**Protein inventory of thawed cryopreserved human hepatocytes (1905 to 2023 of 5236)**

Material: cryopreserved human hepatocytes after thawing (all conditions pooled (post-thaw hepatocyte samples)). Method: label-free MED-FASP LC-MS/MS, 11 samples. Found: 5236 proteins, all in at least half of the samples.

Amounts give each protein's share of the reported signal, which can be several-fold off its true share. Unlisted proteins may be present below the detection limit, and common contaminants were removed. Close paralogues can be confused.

{"rank": 1905, "gene_name": "RPA1", "protein_name": "Replication protein A 70 kDa DNA-binding subunit", "amount (ppm)": 42}
{"rank": 1906, "gene_name": "UBTF", "protein_name": "Nucleolar transcription factor 1", "amount (ppm)": 42}
{"rank": 1907, "gene_name": "VSNL1", "protein_name": "Visinin-like protein 1", "amount (ppm)": 42}
{"rank": 1908, "gene_name": "IGSF8", "protein_name": "Immunoglobulin superfamily member 8", "amount (ppm)": 42}
{"rank": 1909, "gene_name": "EIF5", "protein_name": "Eukaryotic translation initiation factor 5", "amount (ppm)": 42}
{"rank": 1910, "gene_name": "HMGCS1", "protein_name": "Hydroxymethylglutaryl-CoA synthase, cytoplasmic", "amount (ppm)": 42}
{"rank": 1911, "gene_name": "FAM8A1", "protein_name": "Protein FAM8A1", "amount (ppm)": 42}
{"rank": 1912, "gene_name": "SRSF9", "protein_name": "Serine/arginine-rich splicing factor 9", "amount (ppm)": 42}
{"rank": 1913, "gene_name": "MAGOHB/MAGOH", "protein_name": "Protein mago nashi homolog 2", "amount (ppm)": 42}
{"rank": 1914, "gene_name": "FAM151A", "protein_name": "Protein FAM151A", "amount (ppm)": 42}
{"rank": 1915, "gene_name": "NUDT8", "protein_name": "Mitochondrial coenzyme A diphosphatase NUDT8", "amount (ppm)": 42}
{"rank": 1916, "gene_name": "RNF213", "protein_name": "E3 ubiquitin-protein ligase RNF213", "amount (ppm)": 41}
{"rank": 1917, "gene_name": "SHTN1", "protein_name": "Shootin-1", "amount (ppm)": 41}
{"rank": 1918, "gene_name": "NUDT9", "protein_name": "ADP-ribose pyrophosphatase, mitochondrial", "amount (ppm)": 41}
{"rank": 1919, "gene_name": "ZNF638", "protein_name": "Zinc finger protein 638", "amount (ppm)": 41}
{"rank": 1920, "gene_name": "RAP2B", "protein_name": "Ras-related protein Rap-2b", "amount (ppm)": 41}
{"rank": 1921, "gene_name": "KGD4", "protein_name": "Alpha-ketoglutarate dehydrogenase component 4", "amount (ppm)": 41}
{"rank": 1922, "gene_name": "RDH13", "protein_name": "Retinol dehydrogenase 13", "amount (ppm)": 41}
{"rank": 1923, "gene_name": "RBM15", "protein_name": "RNA-binding protein 15", "amount (ppm)": 41}
{"rank": 1924, "gene_name": "PPP6R2", "protein_name": "Serine/threonine-protein phosphatase 6 regulatory subunit 2", "amount (ppm)": 41}
{"rank": 1925, "gene_name": "TMTC3", "protein_name": "Protein O-mannosyl-transferase TMTC3", "amount (ppm)": 41}
{"rank": 1926, "gene_name": "AGPAT2", "protein_name": "1-acyl-sn-glycerol-3-phosphate acyltransferase beta", "amount (ppm)": 41}
{"rank": 1927, "gene_name": "BID", "protein_name": "BH3-interacting domain death agonist", "amount (ppm)": 41}
{"rank": 1928, "gene_name": "DST", "protein_name": "Dystonin", "amount (ppm)": 41}
{"rank": 1929, "gene_name": "SNRNP40", "protein_name": "U5 small nuclear ribonucleoprotein 40 kDa protein", "amount (ppm)": 41}
{"rank": 1930, "gene_name": "SYNGR2", "protein_name": "Synaptogyrin-2", "amount (ppm)": 41}
{"rank": 1931, "gene_name": "UAP1", "protein_name": "UDP-N-acetylhexosamine pyrophosphorylase", "amount (ppm)": 41}
{"rank": 1932, "gene_name": "MIX23", "protein_name": "Protein MIX23", "amount (ppm)": 41}
{"rank": 1933, "gene_name": "EPN1", "protein_name": "Epsin-1", "amount (ppm)": 41}
{"rank": 1934, "gene_name": "SRSF3", "protein_name": "Serine/arginine-rich splicing factor 3", "amount (ppm)": 40}
{"rank": 1935, "gene_name": "PHKG2", "protein_name": "Phosphorylase b kinase gamma catalytic chain, liver/testis isoform", "amount (ppm)": 40}
{"rank": 1936, "gene_name": "YLPM1", "protein_name": "YLP motif-containing protein 1", "amount (ppm)": 40}
{"rank": 1937, "gene_name": "CLIC4", "protein_name": "Chloride intracellular channel protein 4", "amount (ppm)": 40}
{"rank": 1938, "gene_name": "ODR4", "protein_name": "Protein odr-4 homolog", "amount (ppm)": 40}
{"rank": 1939, "gene_name": "PEPD", "protein_name": "Xaa-Pro dipeptidase", "amount (ppm)": 40}
{"rank": 1940, "gene_name": "DNASE2", "protein_name": "Deoxyribonuclease-2-alpha", "amount (ppm)": 40}
{"rank": 1941, "gene_name": "MTA2", "protein_name": "Metastasis-associated protein MTA2", "amount (ppm)": 40}
{"rank": 1942, "gene_name": "PPP1CB", "protein_name": "Serine/threonine-protein phosphatase PP1-beta catalytic subunit", "amount (ppm)": 40}
{"rank": 1943, "gene_name": "SEC16A", "protein_name": "Protein transport protein Sec16A", "amount (ppm)": 40}
{"rank": 1944, "gene_name": "ZNF326", "protein_name": "DBIRD complex subunit ZNF326", "amount (ppm)": 40}
{"rank": 1945, "gene_name": "GSS", "protein_name": "Glutathione synthetase", "amount (ppm)": 40}
{"rank": 1946, "gene_name": "CYFIP1", "protein_name": "Cytoplasmic FMR1-interacting protein 1", "amount (ppm)": 40}
{"rank": 1947, "gene_name": "DDX6", "protein_name": "Probable ATP-dependent RNA helicase DDX6", "amount (ppm)": 40}
{"rank": 1948, "gene_name": "PLIN2", "protein_name": "Perilipin-2", "amount (ppm)": 40}
{"rank": 1949, "gene_name": "PPOX", "protein_name": "Protoporphyrinogen oxidase", "amount (ppm)": 40}
{"rank": 1950, "gene_name": "OAT", "protein_name": "Ornithine aminotransferase, mitochondrial", "amount (ppm)": 40}
{"rank": 1951, "gene_name": "HOOK1", "protein_name": "Protein Hook homolog 1", "amount (ppm)": 40}
{"rank": 1952, "gene_name": "VAV2", "protein_name": "Guanine nucleotide exchange factor VAV2", "amount (ppm)": 40}
{"rank": 1953, "gene_name": "DHX30", "protein_name": "ATP-dependent RNA helicase DHX30", "amount (ppm)": 39}
{"rank": 1954, "gene_name": "ZC3HAV1", "protein_name": "Zinc finger CCCH-type antiviral protein 1", "amount (ppm)": 39}
{"rank": 1955, "gene_name": "SDF4", "protein_name": "45 kDa calcium-binding protein", "amount (ppm)": 39}
{"rank": 1956, "gene_name": "CDKN2AIP", "protein_name": "CDKN2A-interacting protein", "amount (ppm)": 39}
{"rank": 1957, "gene_name": "PDCD11", "protein_name": "Protein RRP5 homolog", "amount (ppm)": 39}
{"rank": 1958, "gene_name": "TAT", "protein_name": "Tyrosine aminotransferase", "amount (ppm)": 39}
{"rank": 1959, "gene_name": "ABCF1", "protein_name": "ATP-binding cassette sub-family F member 1", "amount (ppm)": 39}
{"rank": 1960, "gene_name": "DCAF11", "protein_name": "DDB1- and CUL4-associated factor 11", "amount (ppm)": 39}
{"rank": 1961, "gene_name": "MRPL44", "protein_name": "Large ribosomal subunit protein mL44", "amount (ppm)": 39}
{"rank": 1962, "gene_name": "SULT1E1", "protein_name": "Sulfotransferase 1E1", "amount (ppm)": 39}
{"rank": 1963, "gene_name": "NDUFB7", "protein_name": "NADH dehydrogenase [ubiquinone] 1 beta subcomplex subunit 7", "amount (ppm)": 39}
{"rank": 1964, "gene_name": "PALMD", "protein_name": "Palmdelphin", "amount (ppm)": 39}
{"rank": 1965, "gene_name": "F11R", "protein_name": "Junctional adhesion molecule A", "amount (ppm)": 39}
{"rank": 1966, "gene_name": "GAMT", "protein_name": "Guanidinoacetate N-methyltransferase", "amount (ppm)": 39}
{"rank": 1967, "gene_name": "FCGRT", "protein_name": "IgG receptor FcRn large subunit p51", "amount (ppm)": 39}
{"rank": 1968, "gene_name": "WASHC2A/WASHC2C", "protein_name": "WASH complex subunit 2A", "amount (ppm)": 39}
{"rank": 1969, "gene_name": "MGST3", "protein_name": "Glutathione S-transferase 3, mitochondrial", "amount (ppm)": 39}
{"rank": 1970, "gene_name": "SUGT1", "protein_name": "Protein SGT1 homolog", "amount (ppm)": 39}
{"rank": 1971, "gene_name": "NLRX1", "protein_name": "NLR family member X1", "amount (ppm)": 39}
{"rank": 1972, "gene_name": "MRPS15", "protein_name": "Small ribosomal subunit protein uS15m", "amount (ppm)": 38}
{"rank": 1973, "gene_name": "TMX4", "protein_name": "Thioredoxin-related transmembrane protein 4", "amount (ppm)": 38}
{"rank": 1974, "gene_name": "LARP7", "protein_name": "La-related protein 7", "amount (ppm)": 38}
{"rank": 1975, "gene_name": "PACSIN2", "protein_name": "Protein kinase C and casein kinase substrate in neurons protein 2", "amount (ppm)": 38}
{"rank": 1976, "gene_name": "HDAC6", "protein_name": "Protein deacetylase HDAC6", "amount (ppm)": 38}
{"rank": 1977, "gene_name": "CREG1", "protein_name": "Protein CREG1", "amount (ppm)": 38}
{"rank": 1978, "gene_name": "LRRFIP2", "protein_name": "Leucine-rich repeat flightless-interacting protein 2", "amount (ppm)": 38}
{"rank": 1979, "gene_name": "STAU1", "protein_name": "Double-stranded RNA-binding protein Staufen homolog 1", "amount (ppm)": 38}
{"rank": 1980, "gene_name": "NIPSNAP2", "protein_name": "Protein NipSnap homolog 2", "amount (ppm)": 38}
{"rank": 1981, "gene_name": "PLA2G12B", "protein_name": "Group XIIB secretory phospholipase A2-like protein", "amount (ppm)": 38}
{"rank": 1982, "gene_name": "FAM185A", "protein_name": "Protein FAM185A", "amount (ppm)": 38}
{"rank": 1983, "gene_name": "TMEM30A", "protein_name": "Cell cycle control protein 50A", "amount (ppm)": 38}
{"rank": 1984, "gene_name": "RRAS2", "protein_name": "Ras-related protein R-Ras2", "amount (ppm)": 38}
{"rank": 1985, "gene_name": "ORM2", "protein_name": "Alpha-1-acid glycoprotein 2", "amount (ppm)": 38}
{"rank": 1986, "gene_name": "NPC2", "protein_name": "NPC intracellular cholesterol transporter 2", "amount (ppm)": 38}
{"rank": 1987, "gene_name": "DDX19B/DDX19A", "protein_name": "ATP-dependent RNA helicase DDX19B", "amount (ppm)": 38}
{"rank": 1988, "gene_name": "PPP1CA", "protein_name": "Serine/threonine-protein phosphatase PP1-alpha catalytic subunit", "amount (ppm)": 38}
{"rank": 1989, "gene_name": "RFT1", "protein_name": "Man(5)GlcNAc(2)-PP-dolichol translocation protein RFT1", "amount (ppm)": 38}
{"rank": 1990, "gene_name": "NUP133", "protein_name": "Nuclear pore complex protein Nup133", "amount (ppm)": 38}
{"rank": 1991, "gene_name": "TWF2", "protein_name": "Twinfilin-2", "amount (ppm)": 38}
{"rank": 1992, "gene_name": "DDO", "protein_name": "D-aspartate oxidase", "amount (ppm)": 38}
{"rank": 1993, "gene_name": "LCLAT1", "protein_name": "Lysocardiolipin acyltransferase 1", "amount (ppm)": 38}
{"rank": 1994, "gene_name": "CENPV", "protein_name": "Centromere protein V", "amount (ppm)": 38}
{"rank": 1995, "gene_name": "MOCS1", "protein_name": "Molybdenum cofactor biosynthesis protein 1", "amount (ppm)": 38}
{"rank": 1996, "gene_name": "NOLC1", "protein_name": "Nucleolar and coiled-body phosphoprotein 1", "amount (ppm)": 37}
{"rank": 1997, "gene_name": "WDR5", "protein_name": "WD repeat-containing protein 5", "amount (ppm)": 37}
{"rank": 1998, "gene_name": "ARHGAP1", "protein_name": "Rho GTPase-activating protein 1", "amount (ppm)": 37}
{"rank": 1999, "gene_name": "GFUS", "protein_name": "GDP-L-fucose synthase", "amount (ppm)": 37}
{"rank": 2000, "gene_name": "ITGA5", "protein_name": "Integrin alpha-5", "amount (ppm)": 37}
{"rank": 2001, "gene_name": "PDS5B", "protein_name": "Sister chromatid cohesion protein PDS5 homolog B", "amount (ppm)": 37}
{"rank": 2002, "gene_name": "PAFAH2", "protein_name": "Platelet-activating factor acetylhydrolase 2, cytoplasmic", "amount (ppm)": 37}
{"rank": 2003, "gene_name": "RTN4IP1", "protein_name": "NAD(P)H oxidoreductase RTN4IP1, mitochondrial", "amount (ppm)": 37}
{"rank": 2004, "gene_name": "SEC16B", "protein_name": "Protein transport protein Sec16B", "amount (ppm)": 37}
{"rank": 2005, "gene_name": "CELF1", "protein_name": "CUGBP Elav-like family member 1", "amount (ppm)": 37}
{"rank": 2006, "gene_name": "PLD3", "protein_name": "5'-3' exonuclease PLD3", "amount (ppm)": 37}
{"rank": 2007, "gene_name": "INSR", "protein_name": "Insulin receptor", "amount (ppm)": 37}
{"rank": 2008, "gene_name": "EIF2AK2", "protein_name": "Interferon-induced, double-stranded RNA-activated protein kinase", "amount (ppm)": 37}
{"rank": 2009, "gene_name": "PLIN3", "protein_name": "Perilipin-3", "amount (ppm)": 37}
{"rank": 2010, "gene_name": "ARFGEF2", "protein_name": "Brefeldin A-inhibited guanine nucleotide-exchange protein 2", "amount (ppm)": 37}
{"rank": 2011, "gene_name": "SBDS", "protein_name": "Ribosome maturation protein SBDS", "amount (ppm)": 37}
{"rank": 2012, "gene_name": "RAB17", "protein_name": "Ras-related protein Rab-17", "amount (ppm)": 37}
{"rank": 2013, "gene_name": "DPP9", "protein_name": "Dipeptidyl peptidase 9", "amount (ppm)": 37}
{"rank": 2014, "gene_name": "ABLIM1", "protein_name": "Actin-binding LIM protein 1", "amount (ppm)": 37}
{"rank": 2015, "gene_name": "SERPIND1", "protein_name": "Heparin cofactor 2", "amount (ppm)": 37}
{"rank": 2016, "gene_name": "CORO7/PAM16", "protein_name": "Coronin-7", "amount (ppm)": 37}
{"rank": 2017, "gene_name": "KIF13B", "protein_name": "Kinesin-like protein KIF13B", "amount (ppm)": 37}
{"rank": 2018, "gene_name": "HDAC1", "protein_name": "Histone deacetylase 1", "amount (ppm)": 37}
{"rank": 2019, "gene_name": "SHFL", "protein_name": "Shiftless antiviral inhibitor of ribosomal frameshifting protein", "amount (ppm)": 37}
{"rank": 2020, "gene_name": "MAP7", "protein_name": "Ensconsin", "amount (ppm)": 36}
{"rank": 2021, "gene_name": "PAK2", "protein_name": "Serine/threonine-protein kinase PAK 2", "amount (ppm)": 36}
{"rank": 2022, "gene_name": "MRPS7", "protein_name": "Small ribosomal subunit protein uS7m", "amount (ppm)": 36}
{"rank": 2023, "gene_name": "SLC38A10", "protein_name": "Solute carrier family 38 member 10", "amount (ppm)": 36}